**Nonsense-mediated mRNA decay protein 5 (NMD5), Saccharomyces cerevisiae**

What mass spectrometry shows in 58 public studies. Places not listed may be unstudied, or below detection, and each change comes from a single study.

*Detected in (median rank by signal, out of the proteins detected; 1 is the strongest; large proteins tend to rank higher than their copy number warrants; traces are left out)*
  cultured cells	#1600 of 3600 (46 studies, middle half 1300 to 2100)

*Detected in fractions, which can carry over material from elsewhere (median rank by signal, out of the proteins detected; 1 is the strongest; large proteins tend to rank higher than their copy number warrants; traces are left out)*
  cultured cells, ribosomes	#280 of 1900 (1 study)
  cultured cells, chromatin	#790 of 4000 (1 study)
  cultured cells, insoluble fraction	#810 of 3300 (1 study)

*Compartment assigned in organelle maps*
  cytosol	yeast cells

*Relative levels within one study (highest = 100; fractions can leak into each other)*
  fractions of cultured cells: cytosol 100, 3,000 g pellet 14, 6,000 g pellet 13, 12,000 g pellet 12, down to 1,000 g pellet 12

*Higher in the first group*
  Saccharomyces cerevisiae cells; 2 h recovery vs YPE growth, wild type: 1.6-fold (n=3)

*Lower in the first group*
  Saccharomyces cerevisiae chemostat cultures at dilution rate 0.2 per hour; nitrogen limitation (C/N 30) vs carbon limitation: 1.3-fold (n=2)
  Saccharomyces cerevisiae chemostat cultures at dilution rate 0.2 per hour; nitrogen limitation (C/N 50) vs carbon limitation: 1.4-fold (n=2)
  haploid Saccharomyces cerevisiae cells grown in SCD medium; prior heat shock vs no heat shock, 20 h glucose starvation: 1.6-fold (n=4)

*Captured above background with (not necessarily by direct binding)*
  anti-GFP pull-downs from Saccharomyces cerevisiae cells expressing GFP or GFP-Sgt1; GFP-Sgt1 pull-down vs GFP alone, at 30 °C: 2.2-fold (n=4)
  anti-GFP pull-downs from Saccharomyces cerevisiae cells expressing GFP or GFP-Sgt1; GFP-Sgt1 pull-down vs GFP alone, after heat shock at 42 °C for 30 min: 2.3-fold (n=4)
  FTP affinity purifications from Saccharomyces cerevisiae cells; wild-type uS5-FTP pull-down vs FTP alone: quantified only in uS5 wild type (n=4)
  GFP-trap pull-downs from Saccharomyces cerevisiae W303 cells; Mcm4-GFP pull-down vs untagged control, both untreated: 4.3-fold (n=4)
  GFP-trap pull-downs from Saccharomyces cerevisiae W303 cells; Mcm4-GFP pull-down vs untagged control, both with MMS: 4-fold (n=3)
  pull-downs with peptide-coupled SulfoLink beads from cytosolic fractions of Saccharomyces cerevisiae grown on glycerol medium; Tom6 wild-type trap-peptide pull-down vs cysteine-blocked control beads: 9-fold (n=3)
  pull-downs with peptide-coupled SulfoLink beads from cytosolic fractions of Saccharomyces cerevisiae grown on glycerol medium; Tom6 Pfa trap-peptide pull-down vs cysteine-blocked control beads: 5.5-fold (n=3)

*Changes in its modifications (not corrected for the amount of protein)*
  S78 phosphorylation (P46970): Saccharomyces cerevisiae cells grown in SD medium; 8 days of starvation vs exponential growth, both untreated: 6-fold higher (n=3)
  S78 phosphorylation (P46970): Saccharomyces cerevisiae wild-type cells grown in synthetic dextrose complete medium; nitrogen starvation vs exponential growth, wild type: 2.7-fold lower (n=6)
  S977 phosphorylation (P46970): Saccharomyces cerevisiae cells grown in synthetic dextrose complete medium; rapamycin for 1 h vs untreated, in npr1 deletion cells: 2.1-fold lower (n=3)
  S977 phosphorylation (P46970): Saccharomyces cerevisiae wild-type cells grown in synthetic dextrose complete medium; nitrogen starvation vs exponential growth, wild type: 2-fold lower (n=6)
  S977 phosphorylation (P46970): Saccharomyces cerevisiae BY4741 cells; starvation vs exponential growth: 2.6-fold lower (n=2)
  T567 phosphorylation (P46970): Saccharomyces cerevisiae wild-type cells grown in synthetic dextrose complete medium; nitrogen starvation vs exponential growth, wild type: 1.9-fold higher (n=6)